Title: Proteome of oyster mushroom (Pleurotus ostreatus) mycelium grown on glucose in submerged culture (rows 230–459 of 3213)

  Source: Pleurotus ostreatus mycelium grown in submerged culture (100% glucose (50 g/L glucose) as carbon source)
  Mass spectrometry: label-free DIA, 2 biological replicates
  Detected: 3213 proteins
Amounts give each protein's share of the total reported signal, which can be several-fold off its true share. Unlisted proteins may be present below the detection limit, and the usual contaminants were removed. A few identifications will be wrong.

rank,symbol,description,abundance (%)
230,PLEOSDRAFT_1091892,PKS_ER domain-containing protein,0.063
231,PLEOSDRAFT_1113999,Transket_pyr domain-containing protein,0.063
232,PLEOSDRAFT_176102,Glutaminyl-tRNA synthetase,0.062
233,PLEOSDRAFT_1044280,Lipase_3 domain-containing protein,0.061
234,PLEOSDRAFT_1063949,RNA-binding domain-containing protein,0.061
235,PLEOSDRAFT_185857,Proteasome subunit alpha type,0.061
236,PLEOSDRAFT_172505,Skin secretory protein xP2-like,0.06
237,PLEOSDRAFT_1064256,Tubulin alpha chain,0.06
238,PLEOSDRAFT_1088718,WD_REPEATS_REGION domain-containing protein,0.06
239,PLEOSDRAFT_1060760,Jacalin-type lectin domain-containing protein,0.059
240,PLEOSDRAFT_1044949,tRNA (adenine(58)-N(1))-methyltransferase catalytic subunit TRM61,0.059
241,PLEOSDRAFT_1113427,DUF3632 family protein,0.059
242,PLEOSDRAFT_1066218,Phytase-like domain-containing protein,0.058
243,PLEOSDRAFT_1088946,Glucose-6-phosphate 1-dehydrogenase,0.057
244,PLEOSDRAFT_1078827,Methyltransf_2 domain-containing protein,0.057
245,PLEOSDRAFT_1046098,Fiber protein,0.057
246,PLEOSDRAFT_1062334,Thioredoxin reductase,0.057
247,PLEOSDRAFT_1035224,Peptidylprolyl isomerase,0.057
248,PLEOSDRAFT_1111272,Small nuclear ribonucleoprotein E,0.056
249,PLEOSDRAFT_1110467,Citrate synthase,0.056
250,PLEOSDRAFT_1092280,Aspartate--tRNA ligase,0.056
251,PLEOSDRAFT_1113075,Tail fiber protein,0.056
252,PLEOSDRAFT_1051916,Aha1_N domain-containing protein,0.056
253,PLEOSDRAFT_34904,rRNA 2'-O-methyltransferase fibrillarin,0.055
254,PLEOSDRAFT_1084349,J domain-containing protein,0.055
255,PLEOSDRAFT_1065698,Neutral ceramidase,0.053
256,PLEOSDRAFT_1094158,Voltage-dependent ion-selective channel,0.053
257,PLEOSDRAFT_1063972,cAMP-dependent protein kinase regulatory subunit,0.053
258,PLEOSDRAFT_1087954,GTP-binding protein ypt1,0.053
259,PLEOSDRAFT_1102061,Aldo_ket_red domain-containing protein,0.053
260,PLEOSDRAFT_1091241,Carboxylic ester hydrolase,0.053
261,PLEOSDRAFT_1098269,26S proteasome regulatory subunit RPN1,0.053
262,PLEOSDRAFT_61563,Multifunctional fusion protein,0.052
263,DyP4,DyP-type peroxidase,0.052
264,PLEOSDRAFT_1088759,Adenosine kinase,0.052
265,PLEOSDRAFT_1108938,HMG box domain-containing protein,0.052
266,PLEOSDRAFT_1097844,Carbohydrate-binding module family 13 protein,0.052
267,PLEOSDRAFT_1052012,Adenylyl cyclase-associated protein,0.052
268,PLEOSDRAFT_1089035,Peptide hydrolase,0.052
269,PLEOSDRAFT_1063396,Signal recognition particle subunit SRP14,0.052
270,PLEOSDRAFT_1056178,UTP--glucose-1-phosphate uridylyltransferase,0.052
271,PLEOSDRAFT_48714,Isocitrate dehydrogenase,0.052
272,PLEOSDRAFT_1047743,AB hydrolase-1 domain-containing protein,0.051
273,PLEOSDRAFT_1051920,Septin-type G domain-containing protein,0.051
274,PLEOSDRAFT_1066547,Tubulin alpha chain,0.051
275,PLEOSDRAFT_1042750,PIPK domain-containing protein,0.051
276,PLEOSDRAFT_1088443,Septin-type G domain-containing protein,0.051
277,PLEOSDRAFT_1112178,NMO domain-containing protein,0.051
278,PLEOSDRAFT_1104751,Fe-ADH domain-containing protein,0.05
279,PLEOSDRAFT_1053605,P-loop containing nucleoside triphosphate hydrolase protein,0.05
280,PLEOSDRAFT_1089553,Protein kinase domain-containing protein,0.05
281,PLEOSDRAFT_185903,"Erg10, acetyl-CoA C-acetyltransferase",0.05
282,PLEOSDRAFT_1052734,Nuclear transport factor 2,0.05
283,PLEOSDRAFT_157203,Zn-dependent exopeptidase,0.049
284,ATP3,ATP synthase subunit gamma,0.049
285,ATP4,ATP synthase subunit 4,0.049
286,PLEOSDRAFT_1063573,Proteasome subunit alpha type,0.048
287,PLEOSDRAFT_1034502,Carbohydrate-binding module family 13 protein,0.048
288,PLEOSDRAFT_1092267,Elongation factor Tu,0.048
289,PLEOSDRAFT_1094009,Beta-hexosaminidase,0.048
290,PLEOSDRAFT_1094192,Trehalase,0.048
291,PLEOSDRAFT_1071241,Formate dehydrogenase,0.048
292,PLEOSDRAFT_1061445,PKS_ER domain-containing protein,0.048
293,PLEOSDRAFT_1092199,Prohibitin,0.047
294,PLEOSDRAFT_1091817,Oxidored_FMN domain-containing protein,0.047
295,PLEOSDRAFT_1088219,Alpha-galactosidase,0.047
296,PLEOSDRAFT_27674,Glycoside hydrolase family 125 protein,0.047
297,PLEOSDRAFT_1052030,SUI1 domain-containing protein,0.047
298,QCR1,"Core subunit of the ubiquinol-cytochrome c reductase complex, QCR1",0.047
299,PLEOSDRAFT_172379,Transketolase,0.047
300,PLEOSDRAFT_41725,"6-phosphogluconate dehydrogenase, decarboxylating",0.046
301,PLEOSDRAFT_1036627,Importin subunit alpha,0.046
302,PLEOSDRAFT_1088496,Phosphatidylglycerol/phosphatidylinositol transfer protein,0.046
303,PLEOSDRAFT_1090255,MARVEL domain-containing protein,0.046
304,PLEOSDRAFT_1096542,Proteasome subunit alpha type,0.046
305,PLEOSDRAFT_33075,Fatty acid synthase subunit alpha,0.046
306,PLEOSDRAFT_1039394,RanBD1 domain-containing protein,0.045
307,PLEOSDRAFT_1097340,Pyruvate carboxylase,0.045
308,PLEOSDRAFT_1060156,Septin-type G domain-containing protein,0.045
309,PLEOSDRAFT_1052108,NAD binding dehydrogenase,0.045
310,PLEOSDRAFT_1063908,Proteasome subunit beta,0.045
311,PLEOSDRAFT_52426,Tyrosine--tRNA ligase,0.045
312,PLEOSDRAFT_1096078,SGS-domain-containing protein,0.044
313,PLEOSDRAFT_1114570,DAO domain-containing protein,0.044
314,PLEOSDRAFT_1051577,Polysacc_synt_4 domain-containing protein,0.044
315,PLEOSDRAFT_1101890,Methylmalonate-semialdehyde dehydrogenase (CoA acylating),0.044
316,PLEOSDRAFT_174969,But2 domain-containing protein,0.043
317,PLEOSDRAFT_1034736,PCI domain-containing protein,0.043
318,PLEOSDRAFT_1054118,Heparinase II/III family protein,0.042
319,PLEOSDRAFT_1090738,Ubiquitin-like domain-containing protein,0.042
320,SDH1,"Succinate dehydrogenase [ubiquinone] flavoprotein subunit, mitochondrial",0.042
321,PLEOSDRAFT_1064180,Iso_dh domain-containing protein,0.042
322,PLEOSDRAFT_1111376,DUF1909-domain-containing protein,0.042
323,PLEOSDRAFT_1090064,NAD(P)-binding protein,0.042
324,PLEOSDRAFT_1052294,Small COPII coat GTPase SAR1,0.042
325,PLEOSDRAFT_1092225,FAD-binding PCMH-type domain-containing protein,0.042
326,PLEOSDRAFT_170656,TcdB_toxin_midN domain-containing protein,0.042
327,PLEOSDRAFT_1068943,Mago nashi protein,0.041
328,PLEOSDRAFT_1057376,UBC core domain-containing protein,0.041
329,PLEOSDRAFT_1060176,Thioredoxin domain-containing protein,0.041
330,PLEOSDRAFT_1066640,Ser-Thr-rich glycosyl-phosphatidyl-inositol-anchored membrane family-domain-containing protein,0.041
331,PLEOSDRAFT_1091329,Superoxide dismutase,0.041
332,PLEOSDRAFT_1037028,NAD_binding_2 domain-containing protein,0.041
333,PLEOSDRAFT_43137,G3BP-like protein,0.041
334,PLEOSDRAFT_1061613,Cerato-platanin,0.041
335,PLEOSDRAFT_1112828,Secreted protein,0.04
336,PLEOSDRAFT_1092991,ClpP/crotonase,0.04
337,PLEOSDRAFT_1052656,Pyridoxal 5'-phosphate synthase (glutamine hydrolyzing),0.04
338,PLEOSDRAFT_1011921,NAP-domain-containing protein,0.04
339,PLEOSDRAFT_1039782,Peptidase S53 domain-containing protein,0.04
340,PLEOSDRAFT_1095098,Mitochondrial import receptor subunit tom70,0.04
341,PLEOSDRAFT_1061186,Aminopeptidase,0.04
342,PLEOSDRAFT_1060503,DUF2183 domain-containing protein,0.04
343,CCP,Peroxidase,0.039
344,PLEOSDRAFT_1060958,"Mannan endo-1,4-beta-mannosidase",0.039
345,PLEOSDRAFT_1096217,Glycosyltransferase family 8 protein,0.039
346,PLEOSDRAFT_1093556,Heat shock protein 70,0.039
347,PLEOSDRAFT_1097750,Signal sequence receptor subunit alpha,0.039
348,PLEOSDRAFT_1088461,Small nuclear ribonucleoprotein Sm D2,0.039
349,PLEOSDRAFT_1052612,Proteasome subunit alpha type,0.039
350,PLEOSDRAFT_1052683,Succinyl-CoA:3-ketoacid-coenzyme A transferase,0.039
351,PLEOSDRAFT_1067213,Methyltransf_25 domain-containing protein,0.039
352,PLEOSDRAFT_1099691,Not1-domain-containing protein,0.039
353,PLEOSDRAFT_1105372,CAP-Gly domain-containing protein,0.038
354,PLEOSDRAFT_1088797,GMC oxidoreductase,0.038
355,PLEOSDRAFT_1090849,Triosephosphate isomerase,0.038
356,PLEOSDRAFT_172497,Ubiquitinyl hydrolase 1,0.038
357,PLEOSDRAFT_1088295,Aldo_ket_red domain-containing protein,0.037
358,ATP16,"ATP synthase subunit delta, mitochondrial",0.037
359,PLEOSDRAFT_1088400,"Cytochrome b-c1 complex subunit Rieske, mitochondrial",0.037
360,PLEOSDRAFT_1052256,S-adenosylmethionine synthase,0.037
361,PLEOSDRAFT_1090538,"ATP synthase subunit g, mitochondrial",0.037
362,PLEOSDRAFT_1048391,Non-specific serine/threonine protein kinase,0.037
363,QCR2,"QCR2, subunit of the ubiquinol cytochrome-c reductase complex",0.037
364,PLEOSDRAFT_158507,Aldo_ket_red domain-containing protein,0.037
365,PLEOSDRAFT_62446,L-lactate dehydrogenase,0.037
366,HIT1,HIT domain protein,0.037
367,PLEOSDRAFT_1110201,Proliferating cell nuclear antigen,0.036
368,PLEOSDRAFT_1094779,Oleate hydratase,0.036
369,PLEOSDRAFT_1091253,Phosphotransferase,0.036
370,PLEOSDRAFT_1063833,UBA_e1_C domain-containing protein,0.036
371,PLEOSDRAFT_1091324,Mitochondrial ATP synthase epsilon chain,0.036
372,PLEOSDRAFT_1053206,"alpha-1,2-Mannosidase",0.036
373,PLEOSDRAFT_1046436,Proline iminopeptidase,0.036
374,PLEOSDRAFT_1098183,Profilin,0.036
375,PLEOSDRAFT_1052049,Aspartate aminotransferase,0.036
376,PLEOSDRAFT_160461,Mitochondrial intermediate peptidase,0.036
377,PLEOSDRAFT_1076198,Tubulin alpha chain,0.035
378,PLEOSDRAFT_1091279,Phospholipase A-2-activating protein,0.035
379,PLEOSDRAFT_1076482,Glycoside hydrolase family 16 protein,0.035
380,PLEOSDRAFT_1093024,Beta-glucosidase,0.035
381,NDUFA13,NADH dehydrogenase [ubiquinone] 1 alpha subcomplex subunit 13,0.035
382,PLEOSDRAFT_51369,GFO_IDH_MocA domain-containing protein,0.035
383,PLEOSDRAFT_1062416,"1,3-beta-glucanosyltransferase",0.035
384,PLEOSDRAFT_53073,Aldo_ket_red domain-containing protein,0.035
385,PLEOSDRAFT_1058188,DUF323 domain-containing protein,0.034
386,PLEOSDRAFT_1046880,ANAPC4_WD40 domain-containing protein,0.034
387,PLEOSDRAFT_1088007,Ras-related protein Rab-11A,0.034
388,PLEOSDRAFT_1114383,Plug_translocon domain-containing protein,0.034
389,PLEOSDRAFT_1065603,L-type lectin-like domain-containing protein,0.034
390,PLEOSDRAFT_1062759,ARM repeat-containing protein,0.034
391,PLEOSDRAFT_1088755,YjgF-like protein,0.033
392,PLEOSDRAFT_1045423,Plant-expansin-like protein,0.033
393,PLEOSDRAFT_1089538,Phosphoenolpyruvate carboxykinase (ATP),0.033
394,PLEOSDRAFT_1092760,Transcription elongation regulator 1,0.033
395,PLEOSDRAFT_1052173,Kinesin motor domain-containing protein,0.033
396,PLEOSDRAFT_1110641,Histone H1,0.033
397,INT6,Eukaryotic translation initiation factor 3 subunit E,0.033
398,PLEOSDRAFT_1062678,Small GTPase Rac1,0.033
399,PLEOSDRAFT_1113039,Terpenoid synthase,0.033
400,PLEOSDRAFT_1032700,Threonine--tRNA ligase,0.033
401,PLEOSDRAFT_1092207,Saccharopine dehydrogenase,0.033
402,PLEOSDRAFT_1090848,Protein transport protein Sec61 subunit beta,0.033
403,PLEOSDRAFT_1110569,Proteasome subunit beta,0.033
404,PLEOSDRAFT_1090158,Vacuolar proton pump subunit B,0.033
405,PLEOSDRAFT_1114190,Protein-synthesizing GTPase,0.033
406,PLEOSDRAFT_1063808,S-(hydroxymethyl)glutathione dehydrogenase,0.033
407,PLEOSDRAFT_1042472,Asparagine--tRNA ligase,0.033
408,PLEOSDRAFT_1088739,Peptidyl-prolyl cis-trans isomerase,0.033
409,PLEOSDRAFT_1059326,N-acetyltransferase domain-containing protein,0.033
410,PLEOSDRAFT_1079845,ENTH domain-containing protein,0.032
411,PLEOSDRAFT_1068398,EF-hand,0.032
412,PLEOSDRAFT_1054058,Succinate--CoA ligase,0.032
413,PLEOSDRAFT_9827,YjgF-like protein,0.032
414,PLEOSDRAFT_1091124,Oxidoreductase family protein,0.032
415,PLEOSDRAFT_1089359,Organic hydroperoxide resistance protein,0.032
416,PLEOSDRAFT_1089535,Phosphoenolpyruvate carboxykinase (ATP),0.032
417,PLEOSDRAFT_1062095,Multidrug resistance-associated ABC transporter,0.032
418,CYT1,"Cytochrome c1, component of the mitochondrial respiratory chain",0.032
419,NDUFS1,"NDUFS1 subunit, NADH-ubiquinone oxidoreductase 75kD",0.032
420,PLEOSDRAFT_1039838,DIS3-like exonuclease 2,0.032
421,PLEOSDRAFT_21428,TauD domain-containing protein,0.032
422,PLEOSDRAFT_1053292,Dihydrolipoyllysine-residue succinyltransferase,0.032
423,PLEOSDRAFT_1072122,Proteasome subunit beta,0.032
424,PLEOSDRAFT_1059932,Serine hydroxymethyltransferase,0.032
425,PLEOSDRAFT_1056867,CCT-theta,0.032
426,PLEOSDRAFT_1057641,NADPH--cytochrome P450 reductase,0.032
427,PLEOSDRAFT_1105321,Actin binding protein,0.032
428,PLEOSDRAFT_1041165,DNA topoisomerase I,0.031
429,PLEOSDRAFT_45869,60S ribosomal protein L44,0.031
430,PLEOSDRAFT_1093149,Peptide transporter PTR2B,0.031
431,PLEOSDRAFT_1090291,ACB domain-containing protein,0.031
432,PLEOSDRAFT_1094816,Vacuolar ATP synthase subunit E,0.031
433,PLEOSDRAFT_1088731,"ATP synthase subunit e, mitochondrial",0.031
434,PLEOSDRAFT_1066677,Dipeptidyl-peptidase V,0.031
435,PLEOSDRAFT_1079926,Proteasome subunit beta,0.031
436,PLEOSDRAFT_1113460,ENTH domain-containing protein,0.031
437,PLEOSDRAFT_1056370,FCP1 homology domain-containing protein,0.031
438,PLEOSDRAFT_62289,Dihydrolipoyl dehydrogenase,0.031
439,PLEOSDRAFT_1054742,RNA-binding domain-containing protein,0.031
440,PLEOSDRAFT_1098210,Effector protein,0.031
441,PLEOSDRAFT_1049195,Actin-like ATPase domain-containing protein,0.031
442,PLEOSDRAFT_172520,Polyadenylate-binding protein,0.03
443,PLEOSDRAFT_1055409,AAA domain-containing protein,0.03
444,PLEOSDRAFT_1060462,Protein kinase domain-containing protein,0.03
445,PLEOSDRAFT_1090919,"ATP synthase subunit K, mitochondrial",0.03
446,PLEOSDRAFT_1058252,Peptidyl-prolyl cis-trans isomerase,0.03
447,PLEOSDRAFT_1090836,Synaptobrevin homolog YKT6,0.03
448,PLEOSDRAFT_1064378,Glycoside hydrolase family 2 protein,0.03
449,PLEOSDRAFT_1064535,Ribosomal protein L13,0.03
450,PLEOSDRAFT_1069132,Proteasome subunit beta,0.03
451,PLEOSDRAFT_1033198,Imidazoleglycerol-phosphate dehydratase,0.03
452,PLEOSDRAFT_1111729,Non-specific serine/threonine protein kinase,0.03
453,ATP7,"ATP synthase subunit d, mitochondrial",0.03
454,PLEOSDRAFT_1092940,PKS_ER domain-containing protein,0.03
455,PLEOSDRAFT_1041373,Small nuclear ribonucleoprotein Sm D3,0.03
456,PLEOSDRAFT_1110818,Carboxypeptidase,0.03
457,PLEOSDRAFT_1091586,PABS domain-containing protein,0.029
458,PLEOSDRAFT_1102276,Tr-type G domain-containing protein,0.029
459,PLEOSDRAFT_1054254,PARP-type domain-containing protein,0.029